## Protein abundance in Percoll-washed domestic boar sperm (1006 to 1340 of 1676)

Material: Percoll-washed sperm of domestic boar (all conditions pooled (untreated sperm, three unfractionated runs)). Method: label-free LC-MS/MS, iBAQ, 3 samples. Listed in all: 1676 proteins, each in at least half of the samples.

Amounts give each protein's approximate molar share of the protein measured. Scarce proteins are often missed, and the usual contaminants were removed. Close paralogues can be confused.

Peptidyl-prolyl cis-trans isomerase (PPIB) [A0A286ZKG9]: 42 ppm; Uncharacterized protein (C6H19orf18) [A0A5G2R1S9]: 42 ppm; Centrosomal protein of 135 kDa (CEP135) [A0A287AA61]: 42 ppm; Corrinoid adenosyltransferase (MMAB) [A0A5G2Q8H3]: 41 ppm; Pitrilysin metalloproteinase 1 (PITRM1) [A0A287BCS4]: 41 ppm; Uncharacterized protein (FAM170B) [F1SEJ6]: 41 ppm; Uncharacterized protein (FAM221B) [F1STB1]: 41 ppm; C-Jun-amino-terminal kinase-interacting protein 4 isoform 1 (SPAG9) [A0A287BLH2]: 41 ppm; Mitochondrial import receptor subunit TOM22 homolog (TOMM22) [F1SLC2]: 41 ppm; Tetratricopeptide repeat protein 29 isoform 1 (TTC29) [A0A287AQJ3]: 41 ppm; LanC-like protein 2 (LANCL2) [A0A287A9G0]: 41 ppm; Hormone-sensitive lipase (LIPE) [A0A287BDE3]: 41 ppm; Zinc finger MYND domain-containing protein 12 isoform 1 (ZMYND12) [F1SF92]: 40 ppm; Calreticulin (CALR) [P28491]: 40 ppm; Uncharacterized protein (DMAC2L) [A0A286ZX04]: 40 ppm; Cilia and flagella associated protein 90 (C16H5orf49) [F1S0T3]: 40 ppm.
Uncharacterized protein (DNAJA3) [I3LLG4]: 39 ppm; Phosphodiesterase (PDE10A) [F1SBW6]: 39 ppm; Uncharacterized protein (ABCB8) [I3LMV8]: 39 ppm; Uncharacterized protein (NRDC) [A0A287AAA2]: 39 ppm; NADPH:adrenodoxin oxidoreductase, mitochondrial (FDXR) [A0A287ASY8]: 39 ppm; UBC core domain-containing protein (CDC34) [A0A287BPQ6]: 39 ppm; CS domain-containing protein (NUDCD2) [A0A287APJ0]: 39 ppm; Serine/threonine-protein phosphatase 2A 56 kDa regulatory subunit (PPP2R5A) [A0A287B0S5]: 39 ppm; Chromosome 6 C16orf78 homolog (C6H16orf78) [F1REZ4]: 39 ppm; A0A5G2QKJ0: 38 ppm; Uncharacterized protein (SLC22A14) [A0A5G2Q9H5]: 38 ppm; Uncharacterized protein (A0A287AJR1): 38 ppm; Coiled-coil domain-containing protein 42A (CCDC42) [F1SSA4]: 38 ppm; WD repeat-containing protein 78 isoform 1 (DNAI4) [I3LB78]: 38 ppm; Thioredoxin (TXN) [P82460]: 38 ppm; Coiled-coil domain containing 196 (CCDC196) [F1SA53]: 38 ppm.
Uncharacterized protein (LRRIQ4) [I3LEP1]: 37 ppm; Uncharacterized protein (RMDN2) [I3L8C4]: 37 ppm; Cysteinyl-tRNA synthetase (CARS2) [A0A5G2QZM7]: 37 ppm; Epididymal protein 13 (EDDM13) [A0A5G2QR72]: 37 ppm; Translationally-controlled tumor protein (TPT1) [P61288]: 37 ppm; Histone H4 (P62802): 37 ppm; F-box only protein 36 (FBXO36) [F1SMZ3]: 37 ppm; Lactamase_B domain-containing protein (ETHE1) [F1RMV5]: 37 ppm; POC1 centriolar protein homolog B isoform a (POC1B) [I3LRF4]: 36 ppm; Uncharacterized protein (TRIM42) [F1SL49]: 36 ppm; Rho GDP dissociation inhibitor alpha (ARHGDIA) [E7EI20]: 36 ppm; Acylamino-acid-releasing enzyme (APEH) [P19205]: 36 ppm; Alpha/beta hydrolase domain-containing protein 16A (ABHD16A) [A0A287AWB5]: 36 ppm; Oligoribonuclease, mitochondrial (REXO2) [A0A480TPG6]: 36 ppm; Mitochondrial import inner membrane translocase subunit TIM44 (TIMM44) [A0A287ADX5]: 35 ppm; EFR3-like A (EFR3A) [M3TYQ4]: 35 ppm.
Uncharacterized protein (LYRM4) [A0A287AUJ0]: 35 ppm; Uncharacterized protein (TMEM65) [A0A287BIG1]: 35 ppm; Uncharacterized protein (SAMD15) [F1SE13]: 35 ppm; Tropomyosin alpha-3 chain (TPM3) [A0A288CFY3]: 35 ppm; Cilia- and flagella-associated protein 206 (CFAP206) [F1S0G3]: 35 ppm; Uncharacterized protein (MORN2) [A0A287B204]: 35 ppm; AB hydrolase-1 domain-containing protein (ABHD11) [F1RJM8]: 35 ppm; Carboxypeptidase D (CPD) [F1RN68]: 35 ppm; Uncharacterized protein (TBATA) [F1SUB4]: 35 ppm; Prelamin-A/C (LMNA) [Q3ZD69]: 35 ppm; Protein kinase domain-containing protein (STKLD1) [A0A287ANN3]: 35 ppm; Ubiquitin-conjugating enzyme E2 D3 isoform 1 (UBE2D3) [F1S105]: 35 ppm; NF-kappa-B inhibitor-interacting Ras-like protein 2 isoform a (NKIRAS2) [F2Z555]: 35 ppm; Beta-defensin (DEFB128) [A0A287BN95]: 34 ppm; 6-phosphogluconate dehydrogenase, decarboxylating (PGD) [A0A5G2QR34]: 34 ppm; Death domain-containing protein (LRRD1) [A0A287A597]: 34 ppm.
Aspartate transaminase (GOT1L1) [A0A287AHF9]: 34 ppm; Carnitine O-palmitoyltransferase (CPT1B) [I3LV35]: 34 ppm; UBX domain-containing protein (UBXN6) [A0A287AXN7]: 34 ppm; Large proline-rich protein BAG6 (BAG6) [A5D9M6]: 34 ppm; Uncharacterized protein (NMRK1) [A0A287AKL1]: 34 ppm; Ubiquitin carboxyl-terminal hydrolase (UCHL5) [F1SAA5]: 34 ppm; Serine/threonine/tyrosine-interacting-like protein 1 isoform X1 (STYXL1) [I3LEI2]: 34 ppm; F1RYH2: 34 ppm; Radixin (RDX) [A0A287BHA1]: 33 ppm; Uncharacterized protein (ODF3L2) [A0A287BP46]: 33 ppm; Protein CASC1 (CFAP94) [A0A287A033]: 33 ppm; RING-CH-type domain-containing protein (MARCHF10) [F1RRU8]: 33 ppm; Uncharacterized protein (NPTN) [A0A287A770]: 33 ppm; Uncharacterized protein (SLC17A5) [A0A287A2P9]: 33 ppm; Uncharacterized protein (SLC25A4) [A0A286ZIE8]: 33 ppm; Uncharacterized protein (TEX46) [F1STX9]: 33 ppm.
Uncharacterized protein (PPP1R7) [F1SI09]: 33 ppm; Probable threonine protease PRSS50 (PRSS50) [F1SNW2]: 33 ppm; Ras-related protein Rab-18 (RAB18) [I3LC07]: 33 ppm; Thioredoxin domain-containing protein 17 (TXNDC17) [A0A286ZZM7]: 33 ppm; Malonyl-CoA decarboxylase (MLYCD) [D2D0E6]: 32 ppm; Dehydrogenase/reductase SDR family member 7B isoform 2 (DHRS7B) [A0A5G2QPY2]: 32 ppm; Uncharacterized protein (SEC22B) [A0A287A4A5]: 32 ppm; HDNR domain-containing protein (C13H3orf84) [F1SPT2]: 32 ppm; Ubiquitin-like domain-containing protein (IQUB) [F1SLY1]: 32 ppm; Spermatogenesis associated 24 (SPATA24) [D5K8A3]: 32 ppm; Uncharacterized protein (LYRM7) [A0A287ADQ4]: 32 ppm; Uncharacterized protein (IDE) [A0A5G2R3M8]: 32 ppm; ASH domain-containing protein (HYDIN) [A0A286ZP34]: 32 ppm; Coiled-coil domain-containing protein 90B, mitochondrial isoform 1 (CCDC90B) [F1STU7]: 32 ppm; J domain-containing protein (DNAJC5) [A0A287B9A0]: 32 ppm; UBC core domain-containing protein (UBE2M) [A0A287BNE4]: 32 ppm.
26S proteasome non-ATPase regulatory subunit 3 (PSMD3) [F1RXA7]: 31 ppm; DUF4200 domain-containing protein (CCDC38) [A0A287AUR7]: 31 ppm; Ferritin (I3LP88): 31 ppm; Uncharacterized protein (HSBP1) [A0A287BMT8]: 31 ppm; Cytosolic non-specific dipeptidase isoform X1 (CNDP2) [F1SNL7]: 31 ppm; Receptor expression-enhancing protein (REEP5) [F1RLG5]: 31 ppm; B-cell receptor-associated protein (BCAP29) [A0A287AD61]: 30 ppm; Carbonyl reductase (NADPH) (LOC100622246) [A0A287BL83]: 30 ppm; Protein FAM228B isoform a (LOC100738909) [A0A287A1F2]: 30 ppm; Calponin-homology (CH) domain-containing protein (SPATA4) [A0A5K1V8J1]: 30 ppm; Phosphatidate cytidylyltransferase, mitochondrial (TAMM41) [A0A5G2R6W5]: 30 ppm; 26S proteasome non-ATPase regulatory subunit 12 (PSMD12) [A0A480SMR6]: 30 ppm; Uncharacterized protein (PFDN6) [F1RZT2]: 30 ppm; Uncharacterized protein (SPAG17) [F1SAZ0]: 30 ppm; Ubiquitin carboxyl-terminal hydrolase (USP5) [A0A5G2R3H5]: 30 ppm; Cilia-and flagella-associated protein 69 isoform 1 (CFAP69) [A0A287BM71]: 30 ppm.
I3LTU7: 30 ppm; Prefoldin subunit 4 (PFDN4) [A5GHK3]: 30 ppm; Serine/threonine-protein phosphatase (PPP3CA) [A0A286ZXJ6]: 29 ppm; Diablo homolog, mitochondrial (DIABLO) [F1RNS2]: 29 ppm; IQ motif containing F3 (IQCF3) [A0A287AD29]: 29 ppm; FABP domain-containing protein (FABP5) [F6PVY0]: 29 ppm; DUF4821 domain-containing protein (CFAP61) [A0A5G2R030]: 29 ppm; Uncharacterized protein (A0A286ZM55): 29 ppm; Protein FAM118B (FAM118B) [A0A5G2R4V0]: 29 ppm; Alpha-soluble NSF attachment protein (NAPA) [A0A5G2QQW2]: 29 ppm; PDZ domain-containing protein (HTRA2) [A0A287A6X5]: 29 ppm; SERPIN domain-containing protein (LOC100621494) [A0A287ALA1]: 29 ppm; Peroxiredoxin-1 (PRDX1) [A0A286ZND5]: 29 ppm; C2 domain-containing protein (CCDC33) [F1SIE3]: 29 ppm; WD_REPEATS_REGION domain-containing protein (CFAP251) [F1RNR9]: 28 ppm; Uncharacterized protein (CPE) [A0A5G2QK56]: 28 ppm.
Complex I-AGGG (NDUFB2) [A0A5G2R4E3]: 28 ppm; Protein arginine N-methyltransferase 5 (PRMT5) [A0A287A456]: 28 ppm; Elongation factor 1-gamma (EEF1G) [Q29387]: 28 ppm; Uncharacterized protein (PLS3) [K7GQS5]: 28 ppm; dTMP kinase (DTYMK) [A0A287BR54]: 28 ppm; 26S proteasome regulatory subunit RPN11 (PSMD14) [F1RPQ3]: 28 ppm; Cilia and flagella associated protein 47 (A0A5G2RAQ7): 28 ppm; N-myc downstream-regulated gene 3 protein (NDRG3) [A0A287A1N7]: 28 ppm; Ras-related protein Rab-4 (RAB4B) [A0A5G2QAU2]: 28 ppm; Atlastin-3 isoform X2 (ATL3) [A0A5G2QCA3]: 28 ppm; LisH domain and HEAT repeat-containing protein KIAA1468 isoform b (RELCH) [A0A287AJI7]: 28 ppm; TPR_REGION domain-containing protein (LRP2BP) [A0A5G2QGK7]: 27 ppm; NIF3-like protein 1 (NIF3L1) [A0A287B238]: 27 ppm; BAG domain-containing protein (BAG2) [A0A287AV76]: 27 ppm; Arrestin_C domain-containing protein (ARRDC5) [A0A287AS90]: 27 ppm; Inosine triphosphate pyrophosphatase (ITPA) [A0A5G2RD68]: 27 ppm.
DNA damage inducible 1 homolog 1 (DDI1) [F1SV49]: 27 ppm; Mannose-P-dolichol utilization defect 1 protein (MPDU1) [F6Q635]: 27 ppm; ADP-sugar pyrophosphatase isoform 1 (NUDT5) [A0A480XE17]: 27 ppm; Nuclear transition protein 2 (TNP2) [I3LNZ0]: 27 ppm; Spem1 domain-containing protein (SPEM2) [A0A286ZPK9]: 26 ppm; CD164 sialomucin-like 2 protein isoform 1 (CD164L2) [F1STP8]: 26 ppm; Vesicle-fusing ATPase (NSF) [F1RRS3]: 26 ppm; Retinol dehydrogenase 13 isoform X1 (RDH13) [A0A286ZWN9]: 26 ppm; Selenide, water dikinase (SEPHS1) [A0A5G2RIL0]: 26 ppm; 2-phospho-D-glycerate hydro-lyase (ENO4) [F1S4S3]: 26 ppm; Uncharacterized protein (DCTN3) [A0A5G2RCY9]: 26 ppm; Uncharacterized protein (AIFM1) [A0A5G2R2C9]: 26 ppm; C-type lectin domain-containing protein (REG4) [A0A286ZXF6]: 26 ppm; LTD domain-containing protein (LMNTD1) [A0A287BGG4]: 26 ppm; Basal body-orientation factor 1 (BBOF1) [A0A5G2QGX0]: 26 ppm; Pribosyltran_N domain-containing protein (PRPS1) [A0A5G2QV35]: 26 ppm.
Uncharacterized protein (LRRC74A) [F1S2N5]: 26 ppm; DUF3699 domain-containing protein (FAM71E1) [F1RH17]: 26 ppm; 3-oxoacyl-[acyl-carrier-protein] synthase, mitochondrial (OXSM) [F1RS43]: 26 ppm; MORN repeat-containing protein 3 isoform X1 (MORN3) [F1RNQ2]: 26 ppm; PPM-type phosphatase domain-containing protein (PDP1) [F1RY43]: 26 ppm; SH3 domain-containing protein (SH3D21) [A0A287ADG7]: 26 ppm; Na_H_Exchanger domain-containing protein (SLC9B1) [F1S110]: 26 ppm; Uncharacterized protein (BRD4) [A0A5G2R5N5]: 26 ppm; Uncharacterized protein (VBP1) [K7GNY9]: 26 ppm; Uncharacterized protein (CXHXorf65) [K7GSX7]: 25 ppm; Tetraspanin (CD63) [A0A5G2QAW2]: 25 ppm; Pro-cathepsin H (CTSH) [A0A5G2QT38]: 25 ppm; MORN repeat-containing protein 5 (MORN5) [A0A5G2RGM6]: 25 ppm; Putative malate dehydrogenase 1B isoform X1 (MDH1B) [A0A287AW19]: 25 ppm; Uncharacterized protein (ARMH1) [A0A5G2R4X8]: 25 ppm; Transaldolase (TALDO1) [A0A287BQ72]: 25 ppm.
Calumenin (CALU) [A0A5G2QG35]: 25 ppm; Cilia- and flagella-associated protein 299 (CFAP299) [A0A287AXL3]: 25 ppm; Uncharacterized protein (C14H5orf52) [A0A287B3Q6]: 25 ppm; K7GM09: 25 ppm; Ubiquitin carboxyl-terminal hydrolase isozyme L1 (UCHL1) [Q6SEG5]: 25 ppm; SERPIN domain-containing protein (SERPINI2) [F1SH45]: 24 ppm; Uncharacterized protein (A0A287AB51): 24 ppm; [Acyl-carrier-protein] S-malonyltransferase (MCAT) [A0A286ZXK8]: 24 ppm; Letm1 RBD domain-containing protein (LETM2) [A0A287AEL5]: 24 ppm; Nicastrin (NCSTN) [F1RJY0]: 24 ppm; Phenylalanyl-tRNA synthetase (FARS2) [A0A287B0P0]: 24 ppm; Uncharacterized protein (PFDN1) [A0A5G2QVG1]: 24 ppm; Coiled-coil domain-containing protein 189 isoform X1 (CCDC189) [F1RG95]: 24 ppm; Guanine nucleotide-binding protein G(I)/G(S)/G(T) subunit beta-1 isoform X1 (GNB1) [A0A287A7Q3]: 24 ppm; Uncharacterized protein (PPP1R2) [A0A287AX77]: 24 ppm; Heat shock 70 kDa protein 13 (HSPA13) [F1SK58]: 23 ppm.
Prefoldin subunit 2 (PFDN2) [F1S192]: 23 ppm; NSFL1 cofactor p47 (NSFL1C) [F1S880]: 23 ppm; TOM1-like protein 2 isoform 10 (TOM1L2) [A0A287BKF0]: 23 ppm; Uncharacterized protein (PGRMC2) [A0A288CFW1]: 23 ppm; Uncharacterized protein (STUB1) [A0A287BGG6]: 23 ppm; WD repeat-containing protein 1 (WDR1) [K9IVR7]: 23 ppm; Uncharacterized protein (WDR64) [A0A5G2R9K6]: 23 ppm; Uncharacterized protein (MYCBPAP) [A0A287A2M6]: 23 ppm; Ribosome maturation protein SBDS (SBDS) [F1RJJ3]: 23 ppm; Uncharacterized protein (VPS13A) [A0A5G2QRA3]: 23 ppm; Eukaryotic translation elongation factor 1 epsilon-1 isoform 1 (EEF1E1) [A0A286ZWJ2]: 22 ppm; F1RSY2: 22 ppm; Iron-sulfur cluster assembly 1 homolog, mitochondrial (A0A287B4H3): 22 ppm; Calcium-binding protein 39 (CAB39) [F1SMX5]: 22 ppm; ATPase_AAA_core domain-containing protein (IQCA1L) [I3LT29]: 22 ppm; Lysine ketoglutarate reductase (AASS) [A0A287BAZ8]: 22 ppm.
Centromere protein V (CENPV) [F1SDE3]: 22 ppm; Calpain catalytic domain-containing protein (ADGB) [F1S749]: 22 ppm; Uncharacterized protein (SRI) [A0A5G2QF28]: 22 ppm; Tetraspanin (TSPAN6) [F1S1M4]: 22 ppm; NIPSNAP domain-containing protein (NIPSNAP1) [A0A287AGE2]: 21 ppm; BCS1-like protein (BCS1L) [A0A287AKM3]: 21 ppm; Sugar phosphate phosphatase (ARMT1) [F1S7W3]: 21 ppm; Zinc finger MYND domain-containing protein 10 isoform 1 (ZMYND10) [A0A287A8I6]: 21 ppm; NAD(P)-bd_dom domain-containing protein (HTATIP2) [F1SFY5]: 21 ppm; NAD(P)-bd_dom domain-containing protein (BLVRB) [A0A5G2R5C4]: 21 ppm; Glutathione S-transferase (F1SL35): 21 ppm; Uroporphyrinogen decarboxylase (UROD) [F1S365]: 21 ppm; Ciliary-associated calcium-binding coiled-coil protein 1 isoform X1 (CABCOCO1) [A0A287B5F7]: 20 ppm; Cystatin 11 (CST11) [F1SAT2]: 20 ppm; Uncharacterized protein (NT5M) [F1SB15]: 20 ppm; Uncharacterized protein (VWA8) [A0A5G2QA49]: 20 ppm.
Glutathione synthetase (GSS) [A0A286ZRS0]: 20 ppm; Clathrin light chain (CLTA) [A0A287BFJ2]: 20 ppm; RNA-splicing ligase RtcB homolog (RTCB) [Q19PY3]: 20 ppm; AAA domain-containing protein (IQCA1) [F1SM09]: 20 ppm; Beta-hexosaminidase (HEXB) [A0A287A956]: 20 ppm; Uncharacterized protein (DNAJB4) [F1S9T0]: 20 ppm; Uncharacterized protein (ARL8A) [A0A287A2L0]: 20 ppm; Serine protease 48 (A0A480JMX8): 20 ppm; Uncharacterized protein (PDXDC1) [A0A287AU47]: 20 ppm; Uncharacterized protein (SELENOV) [F1RHD7]: 20 ppm; Uncharacterized protein (IQGAP1) [F1RMJ4]: 19 ppm; V-type proton ATPase subunit F (ATP6V1F) [F1SMN6]: 19 ppm; FAM194 domain-containing protein (C13H3orf20) [A0A287AUB4]: 19 ppm; GP-PDE domain-containing protein (LOC100739561) [A0A5G2RAF3]: 19 ppm; Uncharacterized protein (LRRC71) [F1RHK8]: 19 ppm; Aminopeptidase-like 1 (NPEPL1) [A5GFT5]: 19 ppm.
Nucleoside diphosphate kinase (NME4) [F1RGV5]: 19 ppm; S-(hydroxymethyl)glutathione dehydrogenase (ADH5) [A0A5G2QES7]: 19 ppm; Uncharacterized protein (STPG1) [F1STV8]: 19 ppm; Ubiquinone biosynthesis protein (COQ9) [A0A5G2QS58]: 19 ppm; Uncharacterized protein (CCDC146) [F1SB85]: 19 ppm; Uncharacterized protein (SLC25A32) [A0A5G2QL72]: 19 ppm; Mitochondrial fission factor (MFF) [A0A287BJB9]: 19 ppm; Neutral alpha-glucosidase AB (GANAB) [P79403]: 19 ppm; Acyl-coenzyme A thioesterase 9, mitochondrial (ACOT9) [A0A480V3W7]: 19 ppm; Trafficking protein particle complex subunit (TRAPPC3) [A0A5G2QP11]: 18 ppm; Propanoyl-CoA:carbon dioxide ligase subunit alpha (PCCA) [A0A5G2QRU3]: 18 ppm; GDP-4-keto-6-deoxy-D-mannose-3,5-epimerase-4-reductase (TSTA3) [A0A286ZUK6]: 18 ppm; Cystatin-B (CSTB) [Q29290]: 18 ppm; Aminopeptidase (ANPEP) [A0A5G2QP78]: 18 ppm; Cofilin-1 (CFL1) [P10668]: 18 ppm; Proteasome inhibitor PI31 subunit (PSMF1) [A0A287ALF9]: 18 ppm.
Uncharacterized protein (MROH1) [A0A287BI00]: 18 ppm; Sterol-4-alpha-carboxylate 3-dehydrogenase, decarboxylating isoform X1 (NSDHL) [F1S2D0]: 18 ppm; Uncharacterized protein (A0A5G2QV41): 18 ppm; Uncharacterized protein (NUCB2) [A0A5G2RI19]: 18 ppm; Epididymal secretory glutathione peroxidase (GPX5) [O18994]: 18 ppm; Protein disulfide-isomerase (P4HB) [A0A5G2QN66]: 18 ppm; P/Homo B domain-containing protein (PCSK4) [I3LT46]: 18 ppm; 26S proteasome non-ATPase regulatory subunit 8 (PSMD8) [A0A287B5Q7]: 18 ppm; Calcium uptake protein 2, mitochondrial (MICU2) [A0A287AZY0]: 17 ppm; Annexin (ANXA11) [F1S2E2]: 17 ppm; B-cell receptor-associated protein (BCAP31) [F1S2A8]: 17 ppm; Ribonuclease inhibitor (RNH1) [P10775]: 17 ppm; Peptidase_M24 domain-containing protein (PA2G4) [A0A286ZYQ6]: 17 ppm; Ubiquitin-like domain-containing protein (UBTD2) [A0A5G2QKG7]: 17 ppm; Nicotinamide-nucleotide adenylyltransferase (NMNAT1) [F1RIG0]: 17 ppm; Tripartite motif-containing protein 45 (TRIM45) [K7GLN7]: 17 ppm.
Phosphoenolpyruvate carboxykinase (GTP) (PCK2) [A0A287ABW0]: 17 ppm; Ubiquitin-conjugating enzyme E2L 3 (UBE2L3) [B8Y648]: 16 ppm; PITH domain-containing protein (PITHD1) [I3L9H4]: 16 ppm; PDZ domain-containing protein (PPP1R9B) [F1RT57]: 16 ppm; Protein ERGIC-53 (LMAN1) [F1SMS8]: 16 ppm; Protein transport protein Sec61 subunit beta (SEC61B) [A0A287BMU4]: 16 ppm; Thioredoxin domain-containing protein (TXN2) [A0A5G2QPU1]: 16 ppm; BAR domain-containing protein (BIN2) [I3L7Y9]: 16 ppm; Uncharacterized protein (PRKAR1B) [F1RIY9]: 16 ppm; Serine/threonine-protein phosphatase 2A 56 kDa regulatory subunit (PPP2R5C) [F1S9Y5]: 16 ppm; Proteasome assembly chaperone 1 (BRWD1) [A0A5G2QB67]: 16 ppm; Uncharacterized protein (NUP205) [A0A287BQ98]: 16 ppm; Cytochrome c oxidase subunit (COX6B) [A0A287A808]: 16 ppm; WD_REPEATS_REGION domain-containing protein (AAAS) [F1SFR0]: 16 ppm; Uncharacterized protein (STPG4) [A0A5G2QEH3]: 16 ppm; Spermatogenesis-associated protein 7 isoform 1 (SPATA7) [F1SDZ0]: 16 ppm.
AP-1 complex subunit gamma (AP1G1) [A0A5K1VTT2]: 16 ppm; RING-type E3 ubiquitin transferase (RNF138) [F1SAL6]: 16 ppm; Uncharacterized protein (CFAP65) [F1SRW7]: 16 ppm; Mitochondrial glutamate carrier 1 isoform X1 (SLC25A22) [F1RYY8]: 16 ppm; Uncharacterized protein (CPS1) [A0A287B4L9]: 16 ppm; Uncharacterized protein (CEP128) [A0A286ZYM9]: 15 ppm; 6-phosphogluconolactonase (PGLS) [A0A287APK0]: 15 ppm; Uncharacterized protein (TEX47) [I3LQQ3]: 15 ppm; Uncharacterized protein (GLMN) [A0A5G2R317]: 15 ppm; RPN13_C domain-containing protein (ADRM1) [A0A287BCD1]: 15 ppm; Uncharacterized protein (PFDN5) [A0A5G2QK10]: 15 ppm; DMAP_binding domain-containing protein (GNPTG) [F1RFZ5]: 15 ppm; Uncharacterized protein (C3H2orf73) [A0A287A2F2]: 15 ppm; Uncharacterized protein (SH3GL3) [I3LPZ5]: 15 ppm; CULLIN_2 domain-containing protein (CUL4B) [I3L5M8]: 15 ppm; Protein chibby homolog 2 (CBY2) [A0A286ZSF9]: 15 ppm.
Pyruvate carboxylase (PC) [F1RUV5]: 15 ppm; Guanylate kinase-like domain-containing protein (LRGUK) [F1SNG7]: 15 ppm; Phosphoethanolamine/phosphocholine phosphatase (LOC102158609) [A0A287AXH2]: 15 ppm; Kinesin-like protein (KIF3C) [A0A287A5L7]: 14 ppm; Eukaryotic translation initiation factor 3 subunit M (EIF3M) [F1SGR0]: 14 ppm; Uncharacterized protein (CETN2) [F2Z563]: 14 ppm; AMP-binding domain-containing protein (ACSL1) [A0A5G2RDH5]: 14 ppm; V-type proton ATPase subunit C (ATP6V1C1) [A0A287AXI2]: 14 ppm; N_BRCA1_IG domain-containing protein (ILRUN) [A0A287ACB5]: 14 ppm; DUF4200 domain-containing protein (CFAP100) [F1RMH1]: 14 ppm; Cystathionine gamma-lyase (CTH) [A0A5G2QSQ2]: 14 ppm; Galactocerebrosidase (GALC) [F1SDZ2]: 14 ppm; Ankyrin repeat domain 45 (LOC100624136) [F1S743]: 14 ppm; V-type proton ATPase subunit D (ATP6V1D) [A0A286ZJL5]: 14 ppm; FAD-binding PCMH-type domain-containing protein (D2HGDH) [A0A287B6H6]: 14 ppm; Copper chaperone for superoxide dismutase (CCS) [A0A286ZIZ7]: 14 ppm.
Uncharacterized protein (ASB5) [A0A5G2R1R4]: 14 ppm; Carboxypeptidase Q (CPQ) [F1S0L6]: 14 ppm; Chromosome 3 C2orf81 homolog (C3H2orf81) [I3LFC5]: 14 ppm; Ras-related protein Rab-4 (RAB4A) [A0A287AKG6]: 14 ppm; Glucosamine-6-phosphate isomerase (GNPDA1) [A0A287AHC2]: 14 ppm; Uncharacterized protein (C6orf136) [A0A5G2Q9H7]: 14 ppm; Endo/exonuclease/phosphatase domain-containing protein (ANGEL2) [A0A287BDZ0]: 14 ppm; Hydroxyacyl-thioester dehydratase type 2, mitochondrial (HTD2) [A0A287A1M2]: 14 ppm; Non-specific serine/threonine protein kinase (CSNK1G1) [F1S0A1]: 14 ppm; Dynactin subunit 1 (DCTN1) [A0A286ZRC7]: 14 ppm; Prosaposin (PSAP) [F1SU97]: 14 ppm; Calcium uniporter regulatory subunit MCUb (MCUB) [F1S130]: 14 ppm; Uncharacterized protein (SLC25A13) [A0A286ZKD4]: 13 ppm; Radial spoke head 10 homolog B (LOC100516852) [F1RFN1]: 13 ppm; Serine-protein kinase ATM (ATM) [A0A287ADU3]: 13 ppm.